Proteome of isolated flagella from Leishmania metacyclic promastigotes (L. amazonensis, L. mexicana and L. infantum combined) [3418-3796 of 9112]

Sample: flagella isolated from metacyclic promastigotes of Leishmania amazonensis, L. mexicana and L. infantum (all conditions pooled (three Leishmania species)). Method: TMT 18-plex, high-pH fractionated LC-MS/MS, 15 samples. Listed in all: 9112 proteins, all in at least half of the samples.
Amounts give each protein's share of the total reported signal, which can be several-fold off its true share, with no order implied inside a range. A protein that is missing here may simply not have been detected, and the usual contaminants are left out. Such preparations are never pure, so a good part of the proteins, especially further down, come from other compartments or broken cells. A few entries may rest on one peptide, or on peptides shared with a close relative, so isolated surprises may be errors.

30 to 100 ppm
ADS1 (Alkylglycerone-phosphate synthase)
B7T1N9 (Leucine-rich protein)
beta-tubulin (Beta-tubulin)
CGC20_0255 (Methyltransferase domain family protein)
CGC20_0770 (Enoyl-CoA hydratase/isomerase family protein)
CGC20_10485 (Hypothetical_protein_conserved)
CGC20_13400 (Haloacid dehalogenase-like hydrolase family protein)
CGC20_13940 (Hypothetical_protein_conserved)
CGC20_14520 (Mitochondrial carrier family protein)
CGC20_15360 (QA-SNARE protein putative)
CGC20_1560 (Uncharacterized protein)
CGC20_18605 (Eukaryotic translation initiation factor 3 subunit 8 N-terminus family protein)
CGC20_21045 (Phosphatidylinositol-4-phosphate 5-Kinase family protein)
CGC20_23595 (Uncharacterized protein)
CGC20_24240 (Vta1 like family protein)
CGC20_2520 (Cleft lip and palate transmembrane protein 1 (CLPTM1) family protein)
CGC20_28030 (60S ribosomal protein L10a, putative)
CGC20_30100 (asparaginase)
CGC20_3160 (tRNA-dihydrouridine(16/17) synthase)
CGC20_3585 (Emp24/gp25L/p24 family/GOLD protein)
CGC20_36820 (Uncharacterized protein)
CGC20_37700 (VID27 cytoplasmic family protein)
CGC20_39455 (V-type proton ATPase subunit C)
CGC20_39495 (Tubulin-specific chaperone, putative)
CGC20_3995 (Calpain cysteine protease family protein)
CGC20_4020 (Amino acid permease 21)
CGC20_4685 (NAD-dependent protein deacetylase)
CGC20_5020 (Hypothetical_protein_conserved)
CGC20_5700 (Protein kinase domain family protein)
CGC20_5885 (Protein kinase domain family protein)
CGC20_6065 (S-adenosylmethionine synthase)
CGC20_9845 (Hypothetical_protein_conserved)
CGC21_0370 (Domain found in IF2B/IF5 family protein)
CGC21_0645 (TatD related DNase family protein)
CGC21_12055 (Cyclic nucleotide-binding domain family protein)
CGC21_13370 (Serine/threonine-protein phosphatase)
CGC21_13700 (Uncharacterized protein)
CGC21_15135 (L-2-hydroxyglutarate dehydrogenase, mitochondrial)
CGC21_1545 (Peroxisomal membrane protein (Pex16) family protein)
CGC21_17815 (RNA ligase (ATP))
CGC21_20115 (Maf-like family protein)
CGC21_25985 (F-box domain-containing protein)
CGC21_28575 (Uncharacterized protein)
CGC21_29490 (Kinesin motor domain family protein)
CGC21_30640 (Hereditary spastic paraplegia protein strumpellin family protein)
CGC21_31215 (Calpain cysteine protease family protein)
CGC21_32255 (Uncharacterized protein)
CGC21_35455 (ABC transporter family protein)
CGC21_36745 (ATPase associated with various cellular activities (AAA) family protein)
CGC21_9020 (acylphosphatase)
CGC21_9025 (Protein kinase domain family protein)
CUR178_05656 (RING-type domain-containing protein)
DCP (Putative dipeptylcarboxypeptidase)
g6pdh (Glucose-6-phosphate 1-dehydrogenase)
GCVL-2 (Dihydrolipoyl dehydrogenase)
GH5_00731 (EF-hand domain-containing protein)
GH5_05061 (Cilia- and flagella-associated protein 61 N-terminal domain-containing protein)
GH5_05296 (Ubiquitin-like domain-containing protein)
GH5_07607 (Uncharacterized protein)
JIQ42_05873 (Tr-type G domain-containing protein)
JIQ42_06582 (WW domain-containing protein)
JIQ42_06982 (EF-hand domain-containing protein)
JIQ42_07650 (DNA polymerase)
LBRM2904_31.2710 (RNA_recognition_motif._(a.k.a._RRM))
LBRM_25_1840 (Transmembrane protein)
LDBPK_250550 (Scd6-like Sm domain containing protein, putative)
LDBPK_332650 (UDP-N-acetylglucosamine diphosphorylase)
LDBPK_332900 (Uncharacterized protein)
LDBPK_342110 (asparagine--tRNA ligase)
LDBPK_351850 (Protein kinase-like protein)
LDBPK_361050 (40S ribosomal protein S10, putative)
LDBPK_363630 (oxoglutarate dehydrogenase (succinyl-transferring))
LDBPK_363940 (40S ribosomal protein S27-1, putative)
LdCL_150020200 (glutamine--tRNA ligase)
LdCL_180017700 (Pre-RNA processing PIH1/Nop17, putative)
LdCL_320011500 (RNA helicase)
LdCL_320026600 (Uncharacterized protein)
LdCL_340016200 (Myosin IB heavy chain, putative)
LdCL_340050800 (Coatomer subunit alpha)
LdCL_340051600 (Proteasome subunit beta)
LDHU3_04.1390 (Cytochrome_c_oxidase_assembly_factor_putative/Gen eDB:LmjF.04.1130)
LDHU3_08.1510 (Exocyst_complex_component_Sec3_putative/Pfam:PF09 763)
LDHU3_09.0650 (Serine/threonine-protein phosphatase)
LDHU3_09.0900 (Hypothetical_protein_conserved)
LDHU3_23.0960 (Putative_tRNA_binding_domain_containing_protein_p utative/Pfam:PF01588)
LDHU3_25.1420 (Hypothetical_protein_conserved)
LDHU3_33.2870 (Glycosomal_transporter_(GAT2)_putative/GeneDB:Lmj F.33.1860)
LDHU3_36.5380 (Hypothetical_protein_conserved)
LgM4147LRVhigh.29.01580.00920 (protein-disulfide reductase)
LgM4147LRVhigh.30.01670.00420 (NFACT RNA-binding domain-containing protein)
LgM4147LRVhigh.34.02151.00980 (E2 ubiquitin-conjugating enzyme)
LINF_030006800 (Multifunctional fusion protein)
LINF_100011200 (Leishmanolysin)
LINF_100020700 (Protein_of_uncharacterized_function_(DUF1861)_-_p utative)
LINF_120013700 (Surface_antigen_protein_2_-_putative)
LINF_120015000 (Surface_antigen_protein_2_-_putative)
LINF_120015300 (Hypothetical_protein_-_conserved)
LINF_130013500 (Hypothetical_protein_-_conserved)
LINF_130018000 (GPN-loop GTPase)
LINF_160010400 (Dihydroorotate dehydrogenase (fumarate))
LINF_160022700 (Flagellar_Member_3)
LINF_260009700 (Hypothetical_protein_-_conserved)
LINF_260012500 (Regulator_of_chromosome_condensation_(RCC1 )_repeat_-_putative)
LINF_270008400 (Hypothetical_protein_-_conserved)
LINF_270025100 (Hypothetical_protein_-_conserved)
LINF_270029300 (protein-tyrosine-phosphatase)
LINF_280006600 (Phopshatase_-_putative)
LINF_300021800 (Hypothetical_protein_-_conserved)
LINF_300037800 (Hypothetical_protein_-_conserved)
LINF_310033600 (Hypothetical_protein_-_conserved)
LINF_310036000 (Endoplasmic_Reticulum-Golgi_Intermediate_Compartment_(ERGIC )/Endoplasmic_reticulum_vesicle_transporter_-_putative)
LINF_320036100 (SNAP_protein_-_putative)
LINF_320036400 (Hypothetical_protein_-_conserved)
LINF_330034300 (Mitochondrial_RNA_binding_complex_1_subunit)
LINF_340009800 (Hypothetical_protein_-_conserved)
LINF_340020400 (BCS1_N_terminal/ATPase_family_associated_with_var ious_cellular_activities_(AAA)_-_putative)
LINF_340040800 (glucose-6-phosphate 1-epimerase)
LINF_340043400 (Adenosine kinase)
LINF_340050400 (Unc104-like_kinesin_-_putative)
LINF_340052000 (WD_domain_-_G-beta_repeat_-_putative)
LINF_350042400 (Gim5A_protein_-_putative)
LINF_350042600 (Hypothetical_protein_-_conserved)
LINF_360011400 (Sec14)
LINF_360014700 (SNF1-related_protein_kinases_-_putative)
LINF_360035400 (Acetyltransferase-like_protein)
LINJ.12.0480 (V-type proton ATPase subunit F)
LINJ_02_0560 (Uncharacterized protein)
LINJ_05_0760 (Kinesin-like protein)
LINJ_06_0060 (Uncharacterized protein)
LINJ_06_0730 (Uncharacterized protein)
LINJ_09_0120 (EF-hand domain-containing protein)
LINJ_10_0940 (peptidylprolyl isomerase)
LINJ_13_1140 (Thiamin pyrophosphokinase thiamin-binding domain-containing protein)
LINJ_13_1300 (Uncharacterized protein)
LINJ_21_0100 (Uncharacterized protein)
LINJ_21_1110 (Uncharacterized protein)
LINJ_21_1290 (Putative 60S ribosomal protein L9)
LINJ_24_0420 (Ubiquitin carboxyl-terminal hydrolase)
LINJ_24_2420 (Uncharacterized protein)
LINJ_27_0320 (TATA-binding protein interacting (TIP20) domain-containing protein)
LINJ_27_1270 (Uncharacterized protein)
LINJ_27_2680 (Putative amino acid permease)
LINJ_30_0630 (cytochrome-b5 reductase)
LINJ_30_1300 (Putative calcium-binding protein)
LINJ_30_1600 (PH domain-containing protein)
LINJ_30_3620 (Putative mago nashi-like protein)
LINJ_31_0150 (Ubiquitin carboxyl-terminal hydrolase)
LINJ_31_1770 (Nucleosome assembly protein-like protein)
LINJ_32_1900 (non-specific serine/threonine protein kinase)
LINJ_32_2920 (Uncharacterized protein)
LINJ_33_1090 (Uncharacterized protein)
LINJ_33_2150 (Uncharacterized protein)
LINJ_35_0090 (Uncharacterized protein)
LINJ_35_3880 (Proteasome subunit beta)
LINJ_36_2530 (Uncharacterized protein)
LINJ_36_6040 (Uncharacterized protein)
LMJF_01_0460 (Uncharacterized protein)
LMJF_01_0570 (Sidoreflexin)
LMJF_06_1070 (deoxyribose-phosphate aldolase)
LMJF_11_0140 (PSP1 C-terminal domain-containing protein)
LMJF_14_1480 (Putative glutathione-S-transferase/glutaredoxin)
LMJF_15_0270 (Putative replication Factor A 28 kDa subunit)
LMJF_15_0990 (Putative succinate dehydrogenase)
LMJF_17_1380 (Uncharacterized protein)
LMJF_25_0120 (Electron transfer flavoprotein subunit beta)
LMJF_32_0210 (Histone chaperone RTT106/FACT complex subunit SPT16-like middle domain-containing protein)
LMJF_32_1610 (Uncharacterized protein)
LMJF_32_2480 (Ubiquitin-like domain-containing protein)
LMJF_32_3260 (Glucosamine-6-phosphate isomerase)
LMJF_34_1230 (Adenylate cyclase)
LMJF_36_2980 (Bromo domain-containing protein)
LMXM_01_0410 (40S ribosomal protein S7)
LMXM_01_0650 (Mitochondrial processing peptide beta subunit,putative)
LMXM_02_0140 (RING-type domain-containing protein)
LMXM_03_0710 (YbaK/aminoacyl-tRNA synthetase-associated domain-containing protein)
LMXM_03_0890 (FCP1 homology domain-containing protein)
LMXM_04_0050 (Uncharacterized protein)
LMXM_04_1190 (Putative tRNA nucleotidyltransferase)
LMXM_05_0050 (Guanylate cyclase domain-containing protein)
LMXM_05_0760 (Kinesin-like protein)
LmxM_05_1070a_1 (L-type lectin-like domain-containing protein)
LMXM_06_0920 (Uncharacterized protein)
LMXM_06_0980 (Leucine-rich repeat protein (LRRP))
LMXM_07_1110 (Uncharacterized protein)
LMXM_08_0050 (Uncharacterized protein)
LMXM_08_0870 (BAR domain-containing protein)
LMXM_08_29_0100 (Uncharacterized protein)
LMXM_08_29_0410 (Uncharacterized protein)
LMXM_08_29_0580 (Uncharacterized protein)
LMXM_08_29_1830 (Putative dihydrolipoamide dehydrogenase)
LMXM_08_29_2090 (CCHC-type domain-containing protein)
LMXM_08_29_2340 (Nucleosome assembly protein)
LMXM_09_0940 (Translation-associated element 2)
LMXM_09_0980 (Uncharacterized protein)
LMXM_09_1020 (LEM3/CDC50 family protein)
LMXM_10_0510 (Glycerol-3-phosphate dehydrogenase)
LMXM_10_0600 (ABC1 atypical kinase-like domain-containing protein)
LMXM_10_0910 (Putative small GTP-binding protein Rab11)
LMXM_10_1110 (LsmAD domain-containing protein)
LMXM_10_1240 (Glycosyl hydrolase-like protein)
LMXM_11_0410 (Ribosome biogenesis protein BOP1 homolog)
LMXM_11_0420 (Putative chromatin binding protein)
LMXM_11_0610 (PSP1 C-terminal domain-containing protein)
LMXM_11_1280 (Putative tatD related deoxyribonuclease)
LMXM_12_0020 (PITH domain-containing protein)
LMXM_12_0360 (GST N-terminal domain-containing protein)
LMXM_12_0680 (Bardet-Biedl syndrome 5 protein)
LMXM_12_1300 (SET domain-containing protein)
LMXM_13_0220 (Putative small Rab GTP binding protein)
LMXM_13_0710 (Arf-GAP domain-containing protein)
LMXM_13_1210 (Nucleobase transporter)
LMXM_14_0220 (PX domain-containing protein)
LMXM_14_0280 (CCHC-type domain-containing protein)
LMXM_14_1050 (Ubiquinone biosynthesis protein)
LMXM_14_1250 (Uncharacterized protein)
LMXM_15_0110 (Calpain-like cysteine peptidase)
LMXM_15_0650 (Uncharacterized protein)
LMXM_15_1460 (phosphomevalonate kinase)
LMXM_16_0060 (Putative peroxisome assembly protein)
LMXM_16_0400 (Transmembrane protein 231)
LMXM_16_0480 (Putative fucose kinase)
LMXM_16_0690 (Translation initiation factor beta propellor-like domain-containing protein)
LMXM_16_0770 (Glutaredoxin domain-containing protein)
LMXM_16_1490 (Uncharacterized protein)
LMXM_16_1610 (Prohibitin)
LMXM_17_0730 (VASt domain-containing protein)
LMXM_17_1160 (UTP-monosaccharide-1-phosphate uridylyltransferase)
LMXM_17_1250 (RNA cytidine acetyltransferase)
LMXM_17_1320 (Ubiquitin-like domain-containing protein)
LMXM_17_1380 (Uncharacterized protein)
LMXM_18_0370 (Tubulin--tyrosine ligase-like protein 9)
LMXM_18_0600 (Uncharacterized protein)
LMXM_18_0740 (Putative elongation factor Tu)
LMXM_18_0780 (Putative DNA-directed RNA polymerases II)
LMXM_18_1510 (Putative P-type H+-ATPase)
LMXM_18_1670 (Uncharacterized protein)
LMXM_19_0240 (Guanine nucleotide-binding protein-like 3 N-terminal domain-containing protein)
LMXM_19_0650 (SURP motif domain-containing protein)
LMXM_19_0760 (Putative transporter)
LMXM_20_0010 (DNA-directed RNA polymerase subunit beta)
LMXM_20_0780 (Tubulin/FtsZ GTPase domain-containing protein)
LMXM_20_1250 (DUF1935 domain-containing protein)
LMXM_21_0210 (Uncharacterized protein)
LMXM_21_0270 (Protein kinase domain-containing protein)
LMXM_21_0400 (Ubiquitin carboxyl-terminal hydrolase)
LMXM_21_0490 (Putative DnaJ protein)
LMXM_21_0700 (Putative dual specificity protein phosphatase)
LMXM_21_0800 (CCR4-NOT transcription complex subunit 1)
LMXM_21_0875 (Uncharacterized protein)
LMXM_21_1090 (T-complex protein 1 subunit delta)
LMXM_21_1630 (Putative calcineurin B subunit)
LMXM_22_0180 (Uncharacterized protein)
LMXM_22_0320 (SEP domain-containing protein)
LMXM_22_0380 (Uncharacterized protein)
LMXM_22_1330 (Flagellar attachment zone protein 1 conserved domain-containing protein)
LMXM_22_1610 (Uncharacterized protein)
LMXM_22_1650 (CobW/HypB/UreG nucleotide-binding domain-containing protein)
LMXM_23_0190 (Uncharacterized protein)
LMXM_23_0670 (Oxidoreductase-like protein)
LMXM_23_1055 (HIT domain-containing protein)
LMXM_23_1100 (F-box domain-containing protein)
LMXM_23_1730 (RING-type E3 ubiquitin transferase)
LMXM_24_1090 (Hypothetical predicted multipass transmembrane protein)
LMXM_24_1220 (RRM domain-containing protein)
LMXM_24_1580 (UBA domain-containing protein)
LMXM_24_1650 (Basal body-orientation factor 1)
LMXM_24_2180 (Putative basal body component (Ml protein))
LMXM_25_0610 (Raptor N-terminal CASPase-like domain-containing protein)
LMXM_25_0650 (C2H2-type domain-containing protein)
LMXM_25_0830 (Uncharacterized protein)
LMXM_25_1030 (Protein kinase domain-containing protein)
LMXM_25_2120 (Translation initiation factor eIF3 subunit)
LMXM_26_1000 (MRH domain-containing protein)
LMXM_26_1200 (J domain-containing protein)
LMXM_26_1760 (Uncharacterized protein)
LMXM_26_1770 (Uncharacterized protein)
LMXM_26_2260 (Putative syntaxin binding protein 1)
LMXM_26_2640 (Ubiquitin-like domain-containing protein)
LMXM_27_0100 (Protein kinase domain-containing protein)
LMXM_27_1260 (CCT-beta)
LMXM_27_1620 (Eukaryotic translation initiation factor eIF-4E,putative)
LMXM_27_1895 (Uncharacterized protein)
LMXM_28_0620 (Protein kinase domain-containing protein)
LMXM_28_0870 (Uncharacterized protein)
LMXM_28_1330 (Uncharacterized protein)
LMXM_28_1550 (Uncharacterized protein)
LMXM_28_2960 (Uncharacterized protein)
LMXM_29_0240 (Uncharacterized protein)
LMXM_29_0760 (LRRK2 ARM repeat domain-containing protein)
LMXM_29_0800 (Putative rac serine-threonine kinase)
LMXM_29_0970 (Putative p22 protein)
LMXM_29_1270 (Hook C-terminal domain-containing protein)
LMXM_29_1330 (Putative ABC transporter)
LMXM_29_2210 (Putative endosomal trafficking protein RME-8)
LMXM_29_2270 (Leucine-rich repeat protein (LRRP))
LMXM_29_2600 (formate--tetrahydrofolate ligase)
LMXM_30_0640 (Mitochondrial RNA binding protein)
LMXM_30_0790 (Putative c2 domain protein)
LMXM_30_0980 (Uncharacterized protein)
LMXM_30_2950 (Mutt/nudix family protein-like protein)
LMXM_31_0590 (J domain-containing protein)
LMXM_31_1802 (Uncharacterized protein)
LMXM_31_2000 (DUF3456 domain-containing protein)
LMXM_31_2260 (CS domain-containing protein)
LMXM_31_2650 (tRNA/rRNA methyltransferase SpoU type domain-containing protein)
LMXM_31_2750 (SEC7 domain-containing protein)
LMXM_32_0765 (Uncharacterized protein)
LMXM_32_1690 (DNA polymerase)
LMXM_32_3220 (EF-hand domain-containing protein)
LMXM_33_1240 (3'-5' exonuclease)
LMXM_33_2180 (DUF2428 domain-containing protein)
LMXM_33_2430 (DNAj-like protein)
LMXM_33_2450 (SEC7 domain-containing protein)
LMXM_33_2470 (Putative ribosomal protein l35a)
LMXM_33_2650 (CNNM transmembrane domain-containing protein)
LMXM_33_2730 (Putative gpi transamidase component)
LMXM_33_3070 (Uncharacterized protein)
LMXM_33_3360 (D-Tyr-tRNA(Tyr) deacylase)
LMXM_33_3470 (Amidinotransferase)
LMXM_33_3970 (AP-1 complex subunit gamma)
LMXM_33_4270 (Defective in cullin neddylation protein)
LMXM_34_0110 (Coatomer subunit zeta)
LMXM_34_1090 (Kri1-like C-terminal domain-containing protein)
LMXM_34_1870 (GAF domain-containing protein)
LMXM_34_2160 (Adenine aminohydrolase)
LMXM_34_2725 (SET domain-containing protein)
LMXM_34_3920 (Uncharacterized protein)
LMXM_34_4300 (Uncharacterized protein)
LMXM_34_4350 (GPI inositol-deacylase)
LMXM_34_4620 (Protein kinase domain-containing protein)
LMXM_34_4670 (Putative katanin)
LMXM_34_4720 (Glycine cleavage system H protein)
LMXM_34_4770 (peptidylprolyl isomerase)
LMXM_34_4840 (Transmembrane protein)
LMXM_34_5060 (VLRF1 domain-containing protein)
LMXM_36_0570 (Elongation factor G, mitochondrial)
LMXM_36_0710 (U2A'/phosphoprotein 32 family A C-terminal domain-containing protein)
LMXM_36_0850 (C2 domain-containing protein)
LMXM_36_1300 (Uncharacterized protein)
LMXM_36_1730 (Conserved oligomeric Golgi complex subunit 3)
LMXM_36_1850 (Probable eukaryotic initiation factor 4A)
LMXM_36_2010 (Uncharacterized protein)
LMXM_36_2160 (Dynein light chain)
LMXM_36_2170 (SAM-dependent MTase RsmB/NOP-type domain-containing protein)
LMXM_36_2350 (Glyceraldehyde-3-phosphate dehydrogenase)
LMXM_36_2580 (Related to multifunctional cyclin-dependent kinase pho85-like protein)
LMXM_36_3160 (C-CAP/cofactor C-like domain-containing protein)
LMXM_36_3890 (Mitochondrial glycoprotein)
LMXM_36_4080 (Uncharacterized protein)
LMXM_36_4180 (UDP-N-acetylglucosamine--dolichyl-phosphate N-acetylglucosaminephosphotransferase)
LMXM_36_4500 (Uncharacterized protein)
LMXM_36_4560 (PSP1 C-terminal domain-containing protein)
LMXM_36_5140 (VHS domain-containing protein)
LMXM_36_6525 (Uncharacterized protein)
LMXM_36_6640 (Spindle assembly abnormal protein 6 N-terminal domain-containing protein)
LMXM_36_6650 (phosphoglycerate mutase (2,3-diphosphoglycerate-independent))
LPG3 (Putative lipophosphoglycan biosynthetic protein)
LPMP_270490 (Calpain-like cysteine peptidase, putative)
LPMP_282830 (Serine/threonine-protein phosphatase)
LSCM1_00896 (threonine--tRNA ligase)
LSCM1_01679 (Uncharacterized protein)
LSCM1_04806 (Bifunctional helicase and thymine dioxygenase JBP2)
LSCM1_05395 (ATP-grasp domain-containing protein)
LSCM1_06202 (Protein kinase domain-containing protein)
LSCM1_08038 (coproporphyrinogen oxidase)
LSCM4_03090 (Cobalamin-independent methionine synthase MetE C-terminal/archaeal domain-containing protein)
LSCM4_04512 (Tim10-like domain-containing protein)
LtaPh_1415000 (Guanine nucleotide-binding protein subunit beta-like protein)
LtaPh_1807051 (Citrate synthase)
LtaPh_1809800 (UTP--glucose-1-phosphate uridylyltransferase)
LtaPh_2120300 (Proteasome subunit alpha type)
LtaPh_2215100 (Alanine--tRNA ligase)
LtaPh_2516100 (Mitochondrial RNA binding complex 1 subunit)
LtaPh_2525700 (Aminopeptidase P1, putative)
LtaPh_3240100 (Uncharacterized protein)
LtaPh_3317700 (Succinyl-diaminopimelate desuccinylase-like protein)
LtaPh_3633000 (14-3-3 protein-like protein)
Q6Y8H0 (AP-2 complex subunit alpha)
TIM (Triosephosphate isomerase)